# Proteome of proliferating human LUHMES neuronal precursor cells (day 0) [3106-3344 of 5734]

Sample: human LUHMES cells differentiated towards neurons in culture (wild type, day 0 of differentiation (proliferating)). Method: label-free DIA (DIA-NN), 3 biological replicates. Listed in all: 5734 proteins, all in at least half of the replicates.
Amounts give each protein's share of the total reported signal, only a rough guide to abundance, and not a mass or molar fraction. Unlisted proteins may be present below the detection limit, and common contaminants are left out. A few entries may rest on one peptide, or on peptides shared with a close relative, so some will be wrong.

P4HA2: 34 ppm; ORC4: 34 ppm; UBE2G2: 34 ppm; GINS2: 33 ppm; ZFPL1: 33 ppm; BCL2L13: 33 ppm; TTI1: 33 ppm; RABGGTB: 33 ppm; AAR2: 33 ppm; LAGE3: 33 ppm; TSPAN13: 33 ppm; PPP4R1: 33 ppm; ANK2: 33 ppm; BROX: 33 ppm.
KEAP1: 33 ppm; INTS13: 33 ppm; CASK: 33 ppm; NOL7: 33 ppm; MED25: 33 ppm; FANCD2: 33 ppm; CDCA7L: 33 ppm; OSBPL6: 33 ppm; CHKA: 33 ppm; CHD1L: 33 ppm; CDK5RAP3: 33 ppm; CENPF: 33 ppm; NKRF: 33 ppm; TONSL: 33 ppm.
KNSTRN: 33 ppm; KNOP1: 33 ppm; ABI2: 33 ppm; ABCB7: 33 ppm; COX15: 33 ppm; TMED7: 33 ppm; ACBD6: 33 ppm; GFM2: 33 ppm; MED1: 33 ppm; PRCP: 33 ppm; TSSC4: 33 ppm; NSMCE4A: 33 ppm; CPD: 33 ppm; NFKB1: 33 ppm.
EXOC3: 33 ppm; GID8: 33 ppm; MBLAC2: 33 ppm; PRDM16: 33 ppm; THADA: 33 ppm; PDCL: 33 ppm; PLCB3: 33 ppm; FKBP9: 33 ppm; AGO2: 33 ppm; SH3PXD2B: 32 ppm; TRRAP: 32 ppm; HOMER1: 32 ppm; MAPRE2: 32 ppm; SAR1B: 32 ppm.
PREX1: 32 ppm; NXT1: 32 ppm; ACADVL: 32 ppm; TBL1XR1: 32 ppm; DVL2: 32 ppm; FBXO3: 32 ppm; TRAF2: 32 ppm; EXOC4: 32 ppm; EEA1: 32 ppm; FMNL2: 32 ppm; MAPK14: 32 ppm; ARRB2: 32 ppm; ACOX1: 32 ppm; PIGT: 32 ppm.
RAP2C: 32 ppm; GAK: 32 ppm; GTPBP10: 32 ppm; SPART: 32 ppm; GTF2A2: 32 ppm; LAMB1: 32 ppm; ATP6V0A1: 32 ppm; COX8A: 32 ppm; STRN3: 32 ppm; SPC25: 32 ppm; CCNH: 32 ppm; NRM: 32 ppm; BPNT2: 32 ppm; LRRC57: 32 ppm.
NUFIP2: 32 ppm; PELO: 32 ppm; SLC27A4: 31 ppm; TARBP2: 31 ppm; GOLGA2: 31 ppm; MARK3: 31 ppm; VPS51: 31 ppm; MSMO1: 31 ppm; SPRYD4: 31 ppm; VPS53: 31 ppm; MTOR: 31 ppm; YTHDC1: 31 ppm; PDLIM7: 31 ppm; CAPN1: 31 ppm.
PEX19: 31 ppm; AP1S2: 31 ppm; PARD3: 31 ppm; PPCS: 31 ppm; AKT1: 31 ppm; FOCAD: 31 ppm; TNNC2: 31 ppm; NIT1: 31 ppm; DCTN6: 31 ppm; RPRD2: 31 ppm; NBN: 31 ppm; UPF3B: 31 ppm; GRK2: 31 ppm; PAWR: 31 ppm.
THEM6: 31 ppm; RBM5: 31 ppm; GLB1: 31 ppm; TOP3A: 31 ppm; TDP1: 31 ppm; GPRIN3: 31 ppm; PEX5: 31 ppm; ABHD5: 31 ppm; CLP1: 31 ppm; ARR3: 31 ppm; RPP14: 31 ppm; PBX1: 31 ppm; GOPC: 31 ppm; MAD1L1: 30 ppm.
OTULIN: 30 ppm; RCOR2: 30 ppm; BIRC6: 30 ppm; KIN: 30 ppm; INF2: 30 ppm; PLS1: 30 ppm; WDR6: 30 ppm; NDRG4: 30 ppm; OGDHL: 30 ppm; CD276: 30 ppm; COQ5: 30 ppm; ARID2: 30 ppm; HMOX1: 30 ppm; POLR2F: 30 ppm.
FERMT2: 30 ppm; SMARCA2: 30 ppm; PAXBP1: 30 ppm; SYAP1: 30 ppm; GGA2: 30 ppm; NUSAP1: 30 ppm; AIDA: 30 ppm; SPIN1: 30 ppm; TAF7: 30 ppm; TBC1D24: 30 ppm; TMTC3: 30 ppm; BUD13: 30 ppm; ARL6IP4: 30 ppm; METTL14: 30 ppm.
AKAP1: 30 ppm; INTS8: 30 ppm; PSMD10: 30 ppm; RAB4A: 30 ppm; AGPAT5: 30 ppm; PNKP: 30 ppm; FDXR: 30 ppm; MLF2: 30 ppm; AASS: 30 ppm; CCDC134: 30 ppm; ANAPC2: 30 ppm; GPD1L: 30 ppm; MKKS: 30 ppm; WASF2: 30 ppm.
TAOK1: 30 ppm; EP400: 30 ppm; RNF7: 30 ppm; CPT2: 30 ppm; TOX4: 30 ppm; ACSL4: 30 ppm; ATP1A2: 30 ppm; CWC15: 30 ppm; RABGGTA: 30 ppm; PRKACB: 30 ppm; SRBD1: 30 ppm; GATD1: 30 ppm; VPS26B: 30 ppm; CEP97: 29 ppm.
ASPSCR1: 29 ppm; EYA3: 29 ppm; KIF20A: 29 ppm; COG7: 29 ppm; PPM1F: 29 ppm; TAB1: 29 ppm; TAF9: 29 ppm; APPL1: 29 ppm; TMX3: 29 ppm; SH3GL2: 29 ppm; SNAPIN: 29 ppm; DAP: 29 ppm; POLR3D: 29 ppm; CARS2: 29 ppm.
BIN3: 29 ppm; ANAPC5: 29 ppm; IFRD2: 29 ppm; CCDC50: 29 ppm; CDC42EP4: 29 ppm; TRABD: 29 ppm; COPS7A: 29 ppm; SNAP29: 29 ppm; PARN: 29 ppm; GSTM2: 29 ppm; ATP6AP2: 29 ppm; CD2AP: 29 ppm; LYPLAL1: 29 ppm; H2BC20P/H2BC19P: 29 ppm.
SCFD2: 29 ppm; CHCHD4: 29 ppm; PRC1: 29 ppm; DNAJC10: 29 ppm; UPF2: 29 ppm; ACAA1: 29 ppm; STARD9: 29 ppm; TRMT61B: 29 ppm; RB1: 29 ppm; STX8: 29 ppm; MIA3: 29 ppm; CTU2: 29 ppm; ZNHIT2: 29 ppm; TCEAL4: 29 ppm.
RTL8A: 29 ppm; MBNL1: 29 ppm; OSBPL1A: 29 ppm; TRIM2: 29 ppm; GBE1: 29 ppm; RIMOC1: 29 ppm; MTR: 29 ppm; NEK7: 29 ppm; GAP43: 29 ppm; BRD2: 29 ppm; PRTFDC1: 29 ppm; MED24: 29 ppm; IFI44L: 29 ppm; HIBADH: 29 ppm.
MT-ND6: 29 ppm.